**Ran GTPase-activating protein 1 (RANGAP1), Homo sapiens [P46060] (entries 1 to 275 of 1103)**

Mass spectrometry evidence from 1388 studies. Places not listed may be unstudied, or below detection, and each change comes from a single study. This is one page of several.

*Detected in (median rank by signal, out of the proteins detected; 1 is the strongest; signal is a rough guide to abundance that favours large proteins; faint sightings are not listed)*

• 1321N1 cells  #120 of 11000 (1 study)
• LM2 cells  #160 of 7400 (1 study)
• Flp-In 293 cells  #190 of 7700 (1 study)
• SCaBER cells  #170 of 5400 (1 study)
• 293T cells (Homo sapiens with Severe acute respiratory syndrome coronavirus 2)  #200 of 7600 (1 study)
• MDA-MB-231-LM2 cells  #210 of 5600 (1 study)
• epithelial cells  #160 of 2900 (1 study)
• hESC-derived organoids  #260 of 7200 (1 study)
• AC16 cells (Homo sapiens with Severe acute respiratory syndrome coronavirus 2)  #200 of 4400 (1 study)
• Flp-In T-REx 293 cells  #280 of 8300 (1 study)
• A549 cells (Homo sapiens with Simian adenovirus Y25 with Severe acute respiratory syndrome coronavirus 2)  #250 of 6400 (1 study)
• SQ20B cells  #180 of 3200 (1 study)
• SNU-C5 cells (Homo sapiens with Escherichia coli)  #330 of 9100 (1 study)
• 293T cells  #260 of 5400 (2 studies, 210 to 300)
• SNU-C5 cells  #310 of 8000 (1 study)
• 1BR3-hTERT cells  #310 of 7400 (1 study)
• SK-MEL-2 cells  #300 of 6600 (1 study)
• Huh7 cells (Homo sapiens with Severe acute respiratory syndrome coronavirus 2)  #280 of 5900 (2 studies, 220 to 340)
• HUVEC-CS cells  #280 of 5900 (1 study)
• cultured breast cell line  #310 of 6900 (1 study)
• SNU-423 cells  #320 of 6600 (1 study)
• RC-K8 cells  #350 of 7800 (1 study)
• THP-1 macrophages (Homo sapiens with Vaccinia virus)  #340 of 7200 (1 study)
• embryonic stem cells  #340 of 7100 (6 studies, 200 to 660)
• lymphoma cell lines  #400 of 9100 (1 study)
• MCF7 and T47D cells  #360 of 7400 (1 study)
• MEL202 R625G-DEG cells  #370 of 7900 (1 study)
• PL-21 cells  #320 of 5700 (1 study)
• Hep3B2.1-7 cells  #340 of 6600 (1 study)
• OCI-Ly1 cells  #380 of 7900 (1 study)
• MRC-5 cells (Homo sapiens with Simian adenovirus Y25 with Severe acute respiratory syndrome coronavirus 2)  #330 of 5900 (1 study)
• bladder cancer cell lines  #300 of 4900 (1 study)
• T-REx-293 cells  #370 of 7100 (2 studies, 240 to 490)
• JJN-3 cells  #400 of 8400 (1 study)
• hTERT RPE-1 cells  #380 of 7100 (3 studies, 250 to 580)
• SCC61 cells  #270 of 3300 (1 study)
• dermal microvascular endothelial cells  #390 of 6700 (2 studies, 380 to 400)
• SKM-1 cells  #370 of 6000 (1 study)
• Caco-2 cells (Homo sapiens with Severe acute respiratory syndrome coronavirus 2)  #340 of 5100 (4 studies, 190 to 560)
• TEX cells  #390 of 6800 (1 study)
• HEK293 Flp-In cells  #440 of 8400 (1 study)
• HEK293A cells  #320 of 4400 (1 study)
• cancer cell lines  #400 of 6900 (2 studies, 310 to 500)
• NALM-6 cells  #440 of 8100 (1 study)
• fibroblasts (Homo sapiens with Murine respirovirus)  #420 of 7300 (1 study)
• UM-UC-3 cells  #320 of 4100 (2 studies, 300 to 330)
• SW1990 cells  #410 of 7000 (1 study)
• A549 cells (Homo sapiens with Human adenovirus C serotype 5)  #380 of 5600 (1 study)
• SK-MEL-28 cells  #420 of 7000 (2 studies, 260 to 580)
• HEK293T cells (Homo sapiens with Severe acute respiratory syndrome coronavirus 2)  #370 of 5200 (1 study)
• HaCaT cells (Homo sapiens with Human alphaherpesvirus 1)  #390 of 5800 (1 study)
• BJ-5ta cells  #420 of 6400 (1 study)
• luminal progenitor cells  #400 of 5800 (1 study)
• giant cell tumor of bone cells  #440 of 7000 (1 study)
• low-grade serous ovarian carcinoma cell lines  #390 of 5500 (1 study)
• internal thoracic artery endothelial cells  #290 of 3000 (1 study)
• prostate cancer cells  #450 of 7100 (3 studies, 330 to 1100)
• bone marrow stromal stem cells  #320 of 3700 (1 study)
• A1847 cells  #360 of 4400 (1 study)
• U2OS cells  #380 of 4800 (20 studies, middle half 260 to 690)
• osteosarcoma cells  #460 of 7100 (1 study)
• HEK293T cells  #380 of 4700 (50 studies, middle half 280 to 520)
• MRC-5 cells  #380 of 4700 (2 studies, 340 to 410)
• RD cells (Homo sapiens with Enterovirus A71)  #280 of 2600 (1 study)
• HL-60 cells  #370 of 4600 (6 studies, 200 to 720)
• SCC13 cells  #360 of 4400 (1 study)
• SD-1 cells  #420 of 5700 (1 study)
• OCI cells  #300 of 2900 (1 study)
• induced pluripotent stem cells  #470 of 7000 (20 studies, middle half 390 to 610)
• BLM cells  #500 of 7700 (1 study)
• KG-1 cells  #440 of 6000 (1 study)
• lymphoblastoid cells  #340 of 3600 (2 studies, 210 to 470)
• EA.hy926 cells  #510 of 7900 (2 studies, 460 to 560)
• HFFF-TERT fibroblasts (Homo sapiens with Vaccinia virus)  #480 of 6900 (2 studies, 250 to 710)
• LS180 cells  #600 of 11000 (1 study)
• tumor pericytes  #430 of 5600 (1 study)
• telencephalic organoids  #440 of 5900 (1 study)
• Expi293F cells  #340 of 3400 (1 study)
• ML-2 cells  #440 of 5800 (1 study)
• OE33 cells  #390 of 4600 (2 studies, 310 to 480)
• HMC3 cells  #520 of 8100 (2 studies, 410 to 630)
• OCI-AML5 cells  #450 of 5900 (1 study)
• SIG-M5 cells  #450 of 5800 (1 study)
• ovarian clear cell carcinoma cells  #460 of 6100 (1 study)
• GP2d cells  #470 of 6200 (1 study)
• cancer-associated fibroblasts  #490 of 6700 (2 studies, 320 to 670)
• WPMY-1 cells  #330 of 3100 (1 study)
• Kasumi-1 cells  #410 of 4500 (3 studies, 340 to 500)
• HK-2 cells (Homo sapiens with Severe acute respiratory syndrome coronavirus 2)  #400 of 4300 (1 study)
• A549-ACE2 cells (Homo sapiens with Severe acute respiratory syndrome coronavirus 2)  #460 of 5700 (3 studies, 280 to 1300)
• RKO cells  #440 of 5200 (9 studies, middle half 410 to 510)
• HFFF-TERT fibroblasts  #510 of 6900 (2 studies, 260 to 750)
• T24 cells  #400 of 4400 (4 studies, 170 to 720)
• trophoblast stem cells  #440 of 5200 (2 studies, 280 to 600)
• hematopoietic stem cells  #360 of 3500 (1 study)
• MOLT-4 cells  #460 of 5600 (2 studies, 440 to 470)
• HFFF-TERT fibroblasts (Homo sapiens with human cytomegalovirus)  #460 of 5800 (1 study)
• reticulocytes  #210 of 1200 (1 study)
• OCI-AML3 cells  #410 of 4300 (3 studies, 360 to 800)
• DKFZ-BT40 cells  #460 of 5600 (1 study)
• JSQ-3 cells  #350 of 3300 (1 study)
• mesangial cells  #510 of 6800 (1 study)
• SK-N-BE(2) cells (Homo sapiens with Human alphaherpesvirus 3)  #460 of 5600 (1 study)
• SK-MEL-147 cells  #550 of 8000 (1 study)
• RPE1 cells  #340 of 3000 (5 studies, 270 to 450)
• glioblastoma cells  #500 of 6400 (5 studies, 460 to 2300)
• NCI-H929 cells  #580 of 8500 (1 study)
• HEK293 cells  #460 of 5300 (54 studies, middle half 330 to 650)
• placenta barrier model  #530 of 7000 (1 study)
• iPS cells  #370 of 3400 (5 studies, 340 to 850)
• SaOS-2 cells  #460 of 5400 (2 studies, 220 to 710)
• RERF-LC-KJ cells  #360 of 3300 (1 study)
• KBM-7 cells  #550 of 7500 (1 study)
• dental pulp stem cells  #420 of 4400 (1 study)
• SF188 cells  #340 of 2800 (1 study)
• DKFZ-BT66 cells  #490 of 5700 (1 study)
• pericytes (Homo sapiens with Severe acute respiratory syndrome coronavirus 2)  #520 of 6500 (1 study)
• C-28/I2 cells  #400 of 3800 (1 study)
• pancreatic stellate cells  #430 of 4200 (1 study)
• embryoid bodies  #560 of 7200 (1 study)
• MFM223 and MDA-MB-231 cells  #560 of 6900 (1 study)
• HAP1 cells  #560 of 7000 (12 studies, middle half 350 to 690)
• cultured cancer cells  #610 of 8300 (1 study)
• activated CD4+ T cells  #400 of 3400 (1 study)
• PeTa cells  #410 of 3700 (1 study)
• EOL-1 cells  #520 of 5900 (1 study)
• bone marrow reticulocytes  #280 of 1700 (1 study)
• Hs 578T cells  #510 of 5600 (2 studies, 500 to 520)
• fibroblasts  #510 of 5700 (6 studies, 430 to 1000)
• H9 embryonic stem cells  #460 of 4600 (1 study)
• endothelial cells  #450 of 4300 (1 study)
• OECM-1 cells  #570 of 6700 (1 study)
• EBC-1 cells  #490 of 5000 (2 studies, 200 to 780)
• HCT116 cells  #500 of 5100 (34 studies, middle half 400 to 610)
• SiHa cells (Homo sapiens with Human papillomavirus type 16)  #440 of 3900 (1 study)
• trophectoderm-like cells  #650 of 8600 (1 study)
• pericytes (Homo sapiens with Human immunodeficiency virus 1 with Severe acute respiratory syndrome coronavirus 2)  #560 of 6500 (1 study)
• A549-ACE2 cells  #530 of 5700 (3 studies, 300 to 1200)
• RMG-1 cells  #350 of 2500 (1 study)
• IMR-90 cells  #610 of 7500 (1 study)
• kidney tubular epithelial cells  #680 of 9200 (1 study)
• JeKo-1 cells  #530 of 5500 (1 study)
• A431 cells  #560 of 6200 (4 studies, 400 to 820)
• U937 cells  #520 of 5400 (6 studies, 360 to 1000)
• NCI-H23 cells  #530 of 5400 (2 studies, 520 to 530)
• iPSC-derived neuronal cells  #630 of 7600 (1 study)
• OVCAR-8 cells  #560 of 6000 (3 studies, 490 to 1200)
• LNCaP AI cells  #590 of 6700 (1 study)
• HCCLM3 cells  #550 of 5800 (1 study)
• HFF-1 cells (Homo sapiens with Human betaherpesvirus 5)  #520 of 5100 (1 study)
• N/TERT keratinocytes  #500 of 4700 (1 study)
• HBEC3-KT cells  #500 of 4600 (1 study)
• OCI-AML2 cells  #530 of 5200 (2 studies, 480 to 580)
• U-87 MG cells  #630 of 7400 (3 studies, 600 to 860)
• HFFF-TERT fibroblasts (Homo sapiens with Human betaherpesvirus 5)  #620 of 7000 (2 studies, 430 to 810)
• UT-7 cells  #570 of 5900 (1 study)
• PLB-985 cells  #570 of 5900 (1 study)
• Calu-3 cells (Homo sapiens with Severe acute respiratory syndrome coronavirus 2)  #640 of 7400 (4 studies, 230 to 1000)
• fibroblasts (Homo sapiens with human cytomegalovirus)  #600 of 6600 (1 study)
• SET-2 cells  #570 of 5900 (1 study)
• U1 cells (Homo sapiens with Human immunodeficiency virus 1)  #600 of 6400 (1 study)
• KG-1a cells  #580 of 6000 (1 study)
• Calu-3 cells  #650 of 7400 (2 studies, 250 to 1000)
• RS4;11 cells  #570 of 5800 (1 study)
• EGI-1 cells  #580 of 5800 (1 study)
• SeAx cells  #440 of 3500 (1 study)
• WM239A cells  #640 of 7200 (1 study)
• naive pluripotent stem cells  #500 of 4300 (1 study)
• KYSE-270 cells  #700 of 8300 (1 study)
• neural stem cells  #700 of 8400 (2 studies, 530 to 880)
• A431/CCKBR cells  #460 of 3500 (1 study)
• T2 cells  #530 of 4700 (1 study)
• COR-L24 cells  #710 of 8500 (1 study)
• SW480 cells  #620 of 6500 (9 studies, middle half 580 to 710)
• MD55A3 cells  #680 of 7700 (1 study)
• MM6 cells  #600 of 5900 (1 study)
• stem cell-derived islets  #530 of 4700 (1 study)
• neural stem cell spheroids  #400 of 2600 (1 study)
• SKOV3-IP1 cells  #620 of 6300 (1 study)
• WaGa cells (Homo sapiens with Merkel cell polyomavirus)  #510 of 4200 (1 study)
• dermal lymphatic endothelial cells  #540 of 4600 (1 study)
• SK-N-SH cells (Homo sapiens with Severe acute respiratory syndrome coronavirus 2)  #540 of 4600 (1 study)
• LS174T cells  #540 of 4700 (2 studies, 510 to 570)
• C1R cells  #380 of 2200 (1 study)
• WM-266-4 cells  #390 of 2500 (1 study)
• Huh7 cells (Homo sapiens with MERS coronavirus)  #660 of 6900 (1 study)
• prostate tumor orthograft (Homo sapiens with Mus musculus)  #430 of 3000 (1 study)
• Ewing sarcoma cells  #680 of 7300 (1 study)
• Huh7 cells (Homo sapiens with SARS coronavirus)  #640 of 6500 (1 study)
• mammary epithelial and breast cancer cell lines  #530 of 4300 (1 study)
• Mast97 cells  #760 of 8700 (1 study)
• MDA-MB-468 cells  #610 of 5600 (5 studies, 330 to 800)
• AC16 cells  #650 of 6500 (2 studies, 600 to 710)
• A549-hACE2 cells (Homo sapiens with Severe acute respiratory syndrome coronavirus 2)  #670 of 6700 (1 study)
• ERα-CALUX cells  #560 of 4700 (1 study)
• Huh1 cells  #630 of 5900 (2 studies, 320 to 930)
• HEK293T cells (Homo sapiens with Human immunodeficiency virus 2)  #230 of 820 (1 study)
• OMM2.3 cells  #470 of 3300 (1 study)
• HT-1080 cells  #580 of 5000 (5 studies, 330 to 1100)
• D283 Med cells  #810 of 9600 (1 study)
• Ewing sarcoma xenograft tumors (Homo sapiens with Mus musculus)  #620 of 5600 (1 study)
• induced regulatory T cells  #490 of 3500 (1 study)
• A673 cells  #640 of 5900 (2 studies, 530 to 750)
• SU.86.86 cells  #740 of 7900 (1 study)
• DU145 cells  #660 of 6200 (2 studies, 530 to 780)
• A375 cells  #640 of 5900 (14 studies, middle half 540 to 1200)
• Burkitt lymphoma tumor  #580 of 4900 (1 study)
• N/TERT-1 keratinocytes  #690 of 6900 (1 study)
• SUM159PT cells  #630 of 5600 (5 studies, 360 to 1100)
• Patu-T cells  #440 of 2800 (1 study)
• SK-MEL-239 cells  #570 of 4700 (1 study)
• brain microvascular endothelial cells  #590 of 4900 (5 studies, 500 to 600)
• RH36 cells  #550 of 4300 (1 study)
• U251 cells  #620 of 5400 (3 studies, 480 to 650)
• MIA PaCa-2 cells  #600 of 5100 (13 studies, middle half 430 to 710)
• NCI-H1975 cells  #630 of 5500 (2 studies, 550 to 710)
• urothelial cells  #740 of 7500 (1 study)
• PC-3 cells  #650 of 5800 (10 studies, middle half 580 to 1000)
• 451Lu cells  #540 of 4000 (1 study)
• Mono-Mac-6 cells  #660 of 6000 (1 study)
• iPSC-derived neural cells  #780 of 8300 (1 study)
• renal proximal tubular epithelial cells (Homo sapiens with BK polyomavirus)  #740 of 7500 (1 study)
• urothelial cells (Homo sapiens with BK polyomavirus)  #740 of 7500 (1 study)
• gastric cancer cell lines  #750 of 7500 (1 study)
• NCI-H1568 cells  #740 of 7200 (1 study)
• PNT1A cells  #640 of 5300 (1 study)
• BT12 cells  #420 of 2400 (1 study)
• neural progenitor cells  #710 of 6500 (4 studies, 560 to 890)
• SW620 cells  #620 of 5000 (6 studies, 360 to 780)
• HPNE cells  #620 of 4900 (1 study)
• MO3.13 cells  #380 of 1800 (4 studies, 24 to 610)
• MAST109 cells  #830 of 8700 (1 study)
• iPSC-derived myoblasts  #680 of 5700 (1 study)
• A549-hACE2 cells  #730 of 6700 (1 study)
• Jurkat cells  #670 of 5600 (19 studies, middle half 500 to 1200)
• RD cells  #790 of 7700 (2 studies, 430 to 1100)
• THP-1 cells (Homo sapiens with Semliki Forest virus)  #630 of 4900 (1 study)
• K029A cells  #730 of 6600 (1 study)
• Huh7 cells  #750 of 6900 (13 studies, middle half 480 to 870)
• LS1034 cells  #800 of 7900 (1 study)
• 92-1 cells  #490 of 2900 (1 study)
• Panc 10.05 cells  #680 of 5500 (1 study)
• HK-2 cells  #620 of 4600 (2 studies, 570 to 670)
• BT-549 cells  #710 of 5900 (4 studies, 460 to 990)
• QBI-293 cells  #770 of 7000 (1 study)
• Panc-1 cells  #670 of 5300 (9 studies, middle half 580 to 870)
• KM12C cells  #760 of 6800 (1 study)
• MDA-MB-231 cells  #600 of 4100 (40 studies, middle half 410 to 720)
• LNCaP cells  #660 of 5000 (8 studies, middle half 540 to 860)
• NB4 cells  #650 of 4900 (2 studies, 460 to 850)
• CD34+ hematopoietic stem/progenitor cells  #780 of 7000 (1 study)
• RCC4 cells  #750 of 6300 (1 study)
• fibroblasts (Homo sapiens with Human betaherpesvirus 5)  #780 of 6900 (1 study)
• urothelial tumor cells  #570 of 3700 (1 study)
• MKL-1 cells (Homo sapiens with Merkel cell polyomavirus)  #590 of 3900 (1 study)
• renal proximal tubular epithelial cells  #820 of 7500 (1 study)
• SK-N-BE(2)-C cells  #650 of 4700 (1 study)
• neuroblastoma cells  #580 of 3800 (1 study)
• BJ fibroblasts  #470 of 2500 (1 study)
• cholangiocytes  #820 of 7500 (1 study)
• A549 cells (Homo sapiens with Influenza A virus)  #800 of 7100 (4 studies, 540 to 900)
• glioblastoma stem cells  #510 of 2900 (2 studies, 410 to 620)
• AGS cells  #690 of 5300 (3 studies, 600 to 960)
• hCMEC/D3 cells  #710 of 5500 (2 studies, 400 to 1000)
• ABC-1 cells  #550 of 3300 (1 study)
• TT cells  #870 of 8100 (1 study)
• DLD-1 cells  #600 of 3800 (9 studies, middle half 590 to 920)
• RPMI-8226 cells  #680 of 4900 (3 studies, 380 to 1200)
• VM-Cub-1 cells  #480 of 2400 (1 study)
• HEK293T cells (Homo sapiens with Human immunodeficiency virus 1)  #280 of 800 (1 study)
• Caki-2 cells  #560 of 3300 (1 study)
• A549 cells (Homo sapiens with Influenza B virus)  #720 of 5300 (1 study)
• MelJuSo cells  #700 of 5000 (2 studies, 670 to 730)
• iPSC-derived cardiac cells  #820 of 6800 (1 study)
• HFF-1 cells  #680 of 4700 (4 studies, 520 to 1200)